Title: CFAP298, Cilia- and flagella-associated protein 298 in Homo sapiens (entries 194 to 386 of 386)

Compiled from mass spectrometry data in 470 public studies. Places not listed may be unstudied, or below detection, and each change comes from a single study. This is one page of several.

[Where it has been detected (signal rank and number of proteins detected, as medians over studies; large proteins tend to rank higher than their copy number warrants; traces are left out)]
induced neurons | no. 4500 of 8700 (2 studies, 3700 to 5300)
iPSC-derived midbrain dopaminergic neurons | no. 4000 of 6800 (2 studies, 3600 to 4300)
HaCaT cells (Homo sapiens with Human alphaherpesvirus 1) | no. 3600 of 5800 (1 study)
iPSC-derived macrophages | no. 4600 of 9100 (1 study)
KCNR cells | no. 4500 of 8700 (1 study)
sperm | no. 3800 of 6300 (2 studies, 2300 to 5400)
THP-1 macrophages | no. 4100 of 7100 (1 study)
OVCAR-3 cells | no. 4500 of 8700 (2 studies, 4300 to 4700)
RS4;11 cells | no. 3700 of 5800 (1 study)
bladder cancer cell lines | no. 3400 of 4900 (1 study)
renal proximal tubular epithelial cells (Homo sapiens with BK polyomavirus) | no. 4200 of 7500 (1 study)
iPSC-derived astrocytes (Homo sapiens with JC polyomavirus) | no. 4200 of 7600 (1 study)
SET-2 cells | no. 3800 of 5900 (1 study)
skin fibroblasts | no. 4200 of 7300 (2 studies, 3700 to 4700)
HEL cells | no. 3600 of 5500 (1 study)
leukemic stem/progenitor cells | no. 4300 of 7800 (1 study)
HFFF-TERT fibroblasts (Homo sapiens with Human betaherpesvirus 5) | no. 4100 of 7000 (2 studies, 3800 to 4400)
SKOV3-IP1 cells | no. 3900 of 6300 (1 study)
renal proximal tubular epithelial cells | no. 4300 of 7500 (1 study)
SIG-M5 cells | no. 3800 of 5800 (1 study)
EOL-1 cells | no. 3800 of 5900 (1 study)
Huh7 cells (Homo sapiens with MERS coronavirus) | no. 4100 of 6900 (1 study)
U-87 MG cells | no. 4300 of 7400 (1 study)
pluripotent stem cells | no. 3700 of 5600 (1 study)
PLB-985 cells | no. 3800 of 5900 (1 study)
Mast97 cells | no. 4600 of 8700 (1 study)
NCI-H1975 cells | no. 4500 of 7900 (1 study)
Ewing sarcoma cells | no. 4300 of 7300 (1 study)
giant cell tumor of bone cells | no. 4200 of 7000 (1 study)
LM3 cells | no. 3700 of 5300 (1 study)
JeKo-1 cells | no. 3800 of 5500 (1 study)
HCCLM3 cells | no. 3900 of 5800 (1 study)
cholangiocytes | no. 4400 of 7500 (1 study)
MFM223 and MDA-MB-231 cells | no. 4300 of 6900 (1 study)
NB4 cells | no. 4000 of 6000 (1 study)
osteosarcoma cells | no. 4300 of 7100 (1 study)
SW1463 cells | no. 4800 of 8600 (1 study)
fibroblasts (Homo sapiens with human cytomegalovirus) | no. 4200 of 6600 (1 study)
iPSC-derived midbrain progenitor cells | no. 4200 of 6700 (1 study)
mesenchymal stem cells | no. 4300 of 6900 (2 studies, 3800 to 4800)
iPSC-derived neural cells | no. 4700 of 8300 (1 study)
SK-MEL-28 cells | no. 5400 of 11000 (1 study)
THP-1 macrophages (Homo sapiens with Vaccinia virus) | no. 4500 of 7200 (1 study)
BLM cells | no. 4600 of 7700 (1 study)
ARPE-19 cells | no. 4800 of 8300 (1 study)
MCF10A cells | no. 4500 of 7400 (3 studies, 3500 to 5100)
MelJuSo cells | no. 4300 of 6700 (1 study)
dermal microvascular endothelial cells | no. 4300 of 6700 (2 studies, 4200 to 4500)
MAST109 cells | no. 5000 of 8700 (1 study)
gastric cancer cell lines | no. 4600 of 7500 (1 study)
1321N1 cells | no. 5600 of 11000 (1 study)
jejunal enteroids | no. 4500 of 6700 (1 study)
kidney tubular epithelial cells | no. 5300 of 9200 (1 study)
hTERT RPE-1 cells | no. 4600 of 7100 (1 study)
TT cells | no. 5000 of 8100 (1 study)
cardiac organoids | no. 4500 of 6600 (1 study)
iPSC-derived cardiomyocytes | no. 4500 of 6500 (3 studies, 2100 to 6900)
fibroblasts | no. 4600 of 7000 (2 studies, 4300 to 5000)
Calu-3 cells (Homo sapiens with Severe acute respiratory syndrome coronavirus 2) | no. 4800 of 7400 (1 study)
LS180 cells | no. 5800 of 11000 (1 study)
H441 cells | no. 4800 of 7600 (1 study)
LPS141 cells | no. 4500 of 6600 (1 study)
peripheral blood mononuclear cells | no. 4600 of 6600 (1 study)
SK-MEL-2 cells | no. 4500 of 6600 (1 study)
CD34+ hematopoietic stem/progenitor cells | no. 4700 of 7000 (1 study)
colon goblet cells | no. 4600 of 6800 (1 study)
ovarian tumor | no. 4800 of 7300 (3 studies, 4300 to 5000)
cerebral organoids | no. 4800 of 7200 (2 studies, 4400 to 5200)
umbilical vein endothelial cells | no. 4600 of 6700 (1 study)
mesangial cells | no. 4700 of 6800 (1 study)
fibroblasts (Homo sapiens with Human betaherpesvirus 5) | no. 4700 of 6900 (1 study)
fibroblasts (Homo sapiens with Murine respirovirus) | no. 4900 of 7300 (1 study)
bone marrow mesenchymal stem cells | no. 4800 of 7100 (1 study)
Ishikawa cells | no. 4800 of 6800 (1 study)
NCI-H660 cells | no. 5700 of 9500 (1 study)
1BR3-hTERT cells | no. 5100 of 7400 (1 study)
SU.86.86 cells | no. 5300 of 7900 (1 study)
lentoid bodies | no. 5600 of 8700 (1 study)
iPSC-derived retinal pigment epithelium | no. 5300 of 7600 (1 study)
lung | no. 6300 of 9800 (2 studies, 5300 to 7400)

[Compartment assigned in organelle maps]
nucleus (UniProt gives cytoplasm and cytoskeleton) | Flp-In 293 cells

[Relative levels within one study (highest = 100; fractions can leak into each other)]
haematopoietic and lymphoid cancer cell lines 100, autonomic ganglia cancer cell lines 71, large intestine cancer cell lines 51, lung cancer cell lines 50, down to biliary tract cancer cell lines 23
COR-L24 cells 100, KYSE-270 cells 76, TT cells 34, SU.86.86 cells 22
HEK293T cells 100, SK-N-AS cells 73, CAL-33 cells 53, Jurkat cells 49
HEK293T cells 100, HCT116 cells 61, U2OS cells 39, RPE1 cells 38
PLC/PRF/5 cells 100, HuH-6 cells 78, HepG2 cells 51, PH5CH hepatocytes 49, down to SNU-387 cells 2
K562 cells 100, A431 cells 70, NCI-H2030 cells 68, Jurkat cells 55, down to MCF7 cells 31
MIA PaCa-2 cells 100, PANC-1 cells 67, SW1990 cells 50, HPAC cells 17, down to Panc 10.05 cells 11
PLC/PRF/5 cells 100, Huh-6 cells 78, HepG2 cells 51, PH5CH cells 49, down to SNU-387 cells 2
fractions of neural stem cells: cytosol 100, whole 92, nucleus 49
fractions of HEK293T cells: whole 100, microsomes 61, REEP5-positive ER membrane vesicles 42

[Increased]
22Rv1 prostate cancer cells vs benign RWPE-1 cells, both in MEM — human 22Rv1 prostate cancer cells vs human RWPE-1 benign prostate epithelial cells — 1.6× (n=3)
EBV infection (2 days) vs uninfected — primary B cells isolated from human peripheral blood and cultured — 1.5× (n=3)
EBV infection (4 days) vs uninfected — primary B cells isolated from human peripheral blood and cultured — 1.5× (n=3)
SARS-CoV-2 infection (24 h) vs mock — human Calu-3 cells — 1.7× (n=3)
5 µM FRB44 vs untreated — patient-derived GNS166 glioma stem cells cultured as adherent neural stem cell cultures — 2.2× (n=4)
5 µM FRB56 vs untreated — patient-derived GNS166 glioma stem cells cultured as adherent neural stem cell cultures — 2.1× (n=4)
heat shock vs control — crude chromatin fraction of human HEK293 cells — 2.1× (n=3)
heat shock followed by recovery vs control — crude chromatin fraction of human HEK293 cells — 2.4× (n=3)
MG132 vs DMSO in complete medium — human HEK293T cells — 2.1× (n=4)
MG132 vs DMSO in cysteine-free medium — human HEK293T cells — 2.5× (n=4)
0.2 mM CoCl2 (24 h) vs untreated — human HEK293T cells — 2.5× (n=3)
iPSC 201B7 vs parental dermal fibroblasts — human induced pluripotent stem cells 201B7 vs human dermal fibroblasts HDF1388 in culture — 2× (n=3)
day 1 vs day 0 of doxycycline-induced NGN3 differentiation — human NGN3-inducible iPSC-derived neurons (NGN3m line) differentiated in culture — 1.6× (n=3)
day 3 vs day 0 of doxycycline-induced NGN3 differentiation — human NGN3-inducible iPSC-derived neurons (NGN3m line) differentiated in culture — 1.5× (n=3)
chronic BRAF-inhibitor resistant vs parental, both DMSO-treated — human K029A melanoma cells — 1.5× (n=3)
large cell neuroendocrine carcinoma vs adenocarcinoma — early-stage non-small cell lung cancer tumours — 1.4× (n=10)

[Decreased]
CR-1-31-B (10 nM, 36 h) vs DMSO — human A375 melanoma cells — 1.6× (n=4)
CR-1-31-B (10 nM, 36 h) vs DMSO — BRAF-inhibitor-resistant human A375R melanoma cells selected with PLX4032 — 1.5× (n=4)
ancestral SARS-CoV-2 (7 days) vs UV-inactivated ancestral virus — human Calu-3 lung adenocarcinoma cells — 1.5× (n=3)
ancestral SARS-CoV-2 (7 days) vs not infected — human Calu-3 lung adenocarcinoma cells — 1.6× (n=3)
differentiated cells vs stem cells — differentiated epithelial cells of human colon organoids grown in vitro vs stem cells of human colon organoids grown in vitro — 1.6× (n=3)
interferon gamma (600 ng/ml, 48 h) vs DMSO vehicle control — colorectal cancer patient-derived organoid cells expanded in culture — 1.6× (n=3)
cortical organoids (IDMA medium) vs undifferentiated iPSCs — 10-week cortical organoids differentiated from human induced pluripotent stem cells vs human induced pluripotent stem cells (UCLiOO017-A-1 line) — quantified only in iPSC (n=3)
STIL vs FOXJ1-negative epithelium — laser-microdissected epithelial cells from human fallopian tube lesions and high-grade serous carcinoma — 1.7× (n=8)
MRPS31 knockout vs wild type — human HEK293 cells — 1.7× (n=4)
BI03058451 (1 µM, 24 h) vs DMSO — human HEK293 cells — 1.7× (n=3)
cycloheximide (100 µg/ml, 24 h) vs DMSO — human HEK293 cells — 1.5× (n=3)
CC-885 (1 µM, 24 h) vs DMSO — human HEK293 cells — 1.7× (n=3)
14 days on 3D PDMS scaffolds vs day 0 — CD34-positive hematopoietic stem cells from mobilized peripheral blood of healthy donors, expanded in vitro — 1.7× (n=4)
RSL3 vs vehicle (DMSO) — human HT-1080 fibrosarcoma cells — 1.3× (n=3)
MERS-CoV infection (24 h) vs mock — human Huh7 hepatoma cells — 1.4× (n=3)
induced hepatocytes vs iPSCs, both control — induced hepatocytes differentiated from human iPSCs in culture vs human induced pluripotent stem cells — quantified only in iPSC control (n=5)
Ngn2-induced neurons (18 days) vs hiPSCs — human hiPSC-derived Ngn2-induced neurons vs human hiPSCs — 3.4× (n=2)
day 4 vs day 0 of neuronal differentiation — H9 human embryonic stem cells differentiating into induced neurons by NGN2 induction — 2× (n=2)
day 6 vs day 0 of neuronal differentiation — H9 human embryonic stem cells differentiating into induced neurons by NGN2 induction — 2.2× (n=2)
day 8 vs day 0 of neuronal differentiation — H9 human embryonic stem cells differentiating into induced neurons by NGN2 induction — 2.2× (n=2)
day 10 vs day 0 of neuronal differentiation — H9 human embryonic stem cells differentiating into induced neurons by NGN2 induction — 2.7× (n=2)
day 12 vs day 0 of neuronal differentiation — H9 human embryonic stem cells differentiating into induced neurons by NGN2 induction — 2.9× (n=2)
day 7 of neuronal induction vs undifferentiated iPSCs — human iPSC-derived cells carrying doxycycline-inducible NGN2, cultured feeder-free — 2.6× (n=3)
day 14 of neuronal induction vs undifferentiated iPSCs — human iPSC-derived cells carrying doxycycline-inducible NGN2, cultured feeder-free — 3.6× (n=3)
day 17 of differentiation vs day 0 — human induced pluripotent stem cells differentiated into keratinocytes in culture — 2.7× (n=5)
day 7 of neuronal differentiation vs undifferentiated iPSCs — human KOLF2.1J iPSCs differentiated into neurons in culture — 4.4× (n=5)
day 10 of neuronal differentiation vs undifferentiated iPSCs — human KOLF2.1J iPSCs differentiated into neurons in culture — 4.7× (n=5)
day 14 of neuronal differentiation vs undifferentiated iPSCs — human KOLF2.1J iPSCs differentiated into neurons in culture — 6.7× (n=5)
day 21 of neuronal differentiation vs undifferentiated iPSCs — human KOLF2.1J iPSCs differentiated into neurons in culture — 4.4× (n=5)
day 28 of neuronal differentiation vs undifferentiated iPSCs — human KOLF2.1J iPSCs differentiated into neurons in culture — 5.4× (n=5)
day 5 vs day 0 of doxycycline-induced NGN3 differentiation — human NGN3-inducible iPSC-derived neurons (NGN3m line) differentiated in culture — 2.7× (n=3)
day 5 vs day 3 of doxycycline-induced NGN3 differentiation — human NGN3-inducible iPSC-derived neurons (NGN3m line) differentiated in culture — 4.1× (n=3)
day 4 of differentiation vs day 0 iPSCs — human Ff-I01 iPSCs differentiated into hepatocyte-like cells in 2D culture — 1.5× (n=2)
day 7 of differentiation vs day 0 iPSCs — human Ff-I01 iPSCs differentiated into hepatocyte-like cells in 2D culture — 2.2× (n=3)
day 9 of differentiation vs day 0 iPSCs — human Ff-I01 iPSCs differentiated into hepatocyte-like cells in 2D culture — 3.3× (n=3)
day 11 of differentiation vs day 0 iPSCs — human Ff-I01 iPSCs differentiated into hepatocyte-like cells in 2D culture — 4.2× (n=3); this study has 3 more such comparisons
apical-out suspension culture vs Matrigel culture, both in differentiation medium for 6 days — human jejunal enteroids derived from adult stem cells — 2.2× (n=4)
pitavastatin (24 h) vs DMSO, in BRAF-inhibitor resistant cells — human K029A melanoma cells — 1.3× (n=3)
PMA vs untreated, in SNORD91A-inactivated cells — human K562 cells with SNORD91A gene inactivated — 1.7× (n=4)
10-fold excess cysteine vs complete medium (24 h) — human K562 cells — 1.7× (n=4)
100 nM CG-428 (2 h) vs DMSO — human KM-12 colorectal cancer cells — 2× (n=3)
compound T (48 h) vs DMSO — human LNCaP cells — 2.7× (n=3)
day 15 of differentiation vs day 0, wild type — human LUHMES cells differentiated towards neurons in culture — 6.1× (n=3)
E14 (1 µM, 18 h) vs DMSO — human MM.1S multiple myeloma cells — 1.5× (n=4)
100 nM crenolanib vs DMSO control — human MOLM-14 acute myeloid leukemia cells — 1.4× (n=3)
IFN-γ (48 h) vs no IFN-γ, both with negative control siRNA — human NCI-H1944 lung adenocarcinoma cells — 1.7× (n=3)
RMC-7977 (168 h) vs DMSO — human PANC-1 pancreatic cancer cells — 1.7× (n=3)
5 uM brequinar (24 h) vs DMSO — human PaTu-8988T pancreatic cancer cells — 1.5× (n=3)
compound T (48 h) vs DMSO — human PC3 cells — 1.6× (n=3)
day 3 vs day 0 of neuronal induction, 2D culture — human ReNcell neural stem cells differentiated into neurons — 1.6× (n=2)
day 8 vs day 0 of neuronal induction, 2D culture — human ReNcell neural stem cells differentiated into neurons — 1.7× (n=2)
day 18 vs day 0 of neuronal induction, 2D culture — human ReNcell neural stem cells differentiated into neurons — 1.4× (n=2)
day 3 vs day 0 of neuronal induction, 3D culture — human ReNcell neural stem cells differentiated into neurons — 1.6× (n=2); this study has 2 more such comparisons
palbociclib 6 days vs 2 days — human RPE1 cells arrested in G1 with palbociclib — 1.4× (n=3)
palbociclib alone (enlarged) vs palbociclib plus Torin1 for 6 days — human RPE1 cells arrested in G1 with palbociclib — 1.5× (n=3)
enlarged cells vs contact-inhibited cells, both in palbociclib for 6 days — human RPE1 cells arrested in G1 with palbociclib — 1.5× (n=3)
differentiated vs undifferentiated, wild type — human SH-SY5Y neuroblastoma cells — 1.8× (n=3)
FT671 vs DMSO, undifferentiated — human SH-SY5Y neuroblastoma cells — 1.8× (n=3)
retinoic acid in 10% FBS for 6 days vs undifferentiated — human SH-SY5Y neuroblastoma cells — 1.6× (n=3)
hypoxia vs normoxia, both at pH 6.4 — human SW1222 colorectal cancer cells — 2× (n=3)
MVA infection (12 h) vs mock-infected (12 h) — PMA-differentiated human THP-1 macrophages — 1.5× (n=2)
MVA infection with cytosine arabinoside (12 h) vs mock-infected (12 h) — PMA-differentiated human THP-1 macrophages — 1.5× (n=2)
heat-inactivated MVA (12 h) vs mock-infected (12 h) — PMA-differentiated human THP-1 macrophages — 1.4× (n=2)
PMA-differentiated M0 macrophages vs undifferentiated THP-1 monocytes — PMA-differentiated human THP-1 macrophages vs human THP-1 cells — 2.9× (n=3)
prostratin vs untreated — human U1 promonocytic cells latently infected with HIV-1 — 1.4× (n=3)
DON plus prostratin vs untreated — human U1 promonocytic cells latently infected with HIV-1 — 1.3× (n=3)

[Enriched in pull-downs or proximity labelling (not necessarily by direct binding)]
RPAP3 BioID vs EGFP BioID, with FBS — streptavidin pull-downs of BioID-labelled proteins from human Flp-In T-REx 293 cells — quantified only in RPAP3 FBS (n=3)
RPAP3 BioID vs EGFP BioID, starvation — streptavidin pull-downs of BioID-labelled proteins from human Flp-In T-REx 293 cells — quantified only in RPAP3 starved (n=3)
TurboID-TTC5 pull-down vs untagged cells, both DMSO — streptavidin pull-downs of biotinylated proteins from human Flp-In T-REx HEK293 cells — 2.8× (n=2)
BirA*Flag-tLT330 pull-down vs BirA*Flag alone — streptavidin pull-downs from human HEK293 cells — 3.9× (n=3)
3xFLAG-SidL-H571A pull-down vs 3xFLAG-GFP pull-down — anti-FLAG pull-downs from human HEK293T cells transfected with 3xFLAG-tagged constructs — quantified only in SidL-H571A bait (n=3)

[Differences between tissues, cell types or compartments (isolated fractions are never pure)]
nucleus vs cytosol, resting cells — Homo sapiens CD4+ T cells — 3.3× lower (n=3)
membrane/organelle fraction vs cytosol, resting cells — Homo sapiens CD4+ T cells — 2.2× lower (n=3)
FOXJ1-positive vs FOXJ1-negative epithelium — laser-microdissected epithelial cells from human fallopian tube lesions and high-grade serous carcinoma — 2.7× higher (n=25)
fibroblasts vs iPSCs — Homo sapiens — 1.4× lower (n=3)
foreskin fibroblasts vs H9 embryonic stem cells — Homo sapiens — 1.5× lower (n=3)
microsomes vs cell lysate — human HEK293T cells expressing cleavable epitope-tagged REEP5 — 1.7× lower (n=3)
Huh-7 Lunet hepatoma cells vs HEK293 cells — Homo sapiens — 2.6× lower (n=4)
nucleus vs whole cell input — human neural stem cells — 1.9× lower (n=4)
nucleus vs cytosol — human neural stem cells — 2.1× lower (n=4)
hSYN1::dTomato+ neurons vs SOX2::EGFP+ progenitors at day 60 — Homo sapiens — 1.4× lower (n=3)

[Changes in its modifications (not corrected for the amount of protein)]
S267 phosphorylation (P57076): vvDD-IL2 vaccinia virus infection vs mock — human PANC-1 pancreatic carcinoma cells — 1.4× higher (n=4)
Y245 phosphotyrosine (P57076): BTK L528W vs wild-type BTK, both DMSO-treated — human TMD8 lymphoma cells expressing BTK — 1.3× lower (n=2)
Y245 phosphotyrosine (P57076): pirtobrutinib vs DMSO in wild-type BTK cells — human TMD8 lymphoma cells expressing BTK — 2.9× lower (n=2)
Y245 phosphotyrosine (P57076): pirtobrutinib vs DMSO in BTK L528W cells — human TMD8 lymphoma cells expressing BTK — 5.6× lower (n=3)
Y264 phosphorylation (P57076): 30 min anti-IgM stimulation vs unstimulated, both with DMSO solvent — human BL-2 Burkitt lymphoma cells — 1.4× higher (n=2)